## Ion-translocating oxidoreductase complex subunit G (EC 7.-.-.-) (Rnf electron transport complex subunit G) (rnfG) in Bacteroides thetaiotaomicron

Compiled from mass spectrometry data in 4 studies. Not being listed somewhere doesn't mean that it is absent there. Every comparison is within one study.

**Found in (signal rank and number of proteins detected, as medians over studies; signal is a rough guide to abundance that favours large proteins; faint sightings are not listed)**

- cultured cells | rank 700 of 2100 (2 studies, 590 to 810)
- cultured cells (Bacteroides thetaiotaomicron with Agathobacter rectalis) | rank 870 of 2000 (1 study)

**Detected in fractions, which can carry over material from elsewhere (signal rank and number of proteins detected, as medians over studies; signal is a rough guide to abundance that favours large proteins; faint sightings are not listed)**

- cultured cells, membranes | rank 190 of 3200 (1 study)

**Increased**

- Bacteroides thetaiotaomicron VPI-5482 cultures in minimal medium; mucin vs glucose as sole carbon source: 5.2× (n=3)
- Bacteroides thetaiotaomicron VPI-5482 cultures in minimal medium; soy protein vs glucose as sole carbon source: 4× (n=3)

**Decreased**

- whole cells of Bacteroides thetaiotaomicron VPI-5482; BT1221 (G6PDH) deletion vs wild type: 1.9× (n=6)
- whole cells of Bacteroides thetaiotaomicron VPI-5482; rokA (glucokinase) deletion vs wild type: 1.5× (n=5)